## MSMEG_6073 (Uncharacterized tRNA/rRNA methyltransferase MSMEG_6073/MSMEI_5913), Mycolicibacterium smegmatis

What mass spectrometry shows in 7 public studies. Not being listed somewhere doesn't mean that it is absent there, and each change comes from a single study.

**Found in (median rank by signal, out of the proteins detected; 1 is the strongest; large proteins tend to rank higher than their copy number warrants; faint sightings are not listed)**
cultured cells — rank 780 of 2800 (7 studies, 500 to 1200)

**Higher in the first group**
cell lysates of Mycolicibacterium smegmatis mc2155 cultured in Sauton's medium without zinc supplementation; ΔaltRP deletion vs ΔaltRP complemented with the altRP operon, zinc-limited: 2.2-fold (n=5)
ribosomes purified by sucrose cushion from Mycolicibacterium smegmatis mc2155 cultured in Sauton's medium without zinc supplementation; ΔaltRP deletion vs ΔaltRP complemented with the altRP operon, zinc-limited: 4.1-fold (n=5)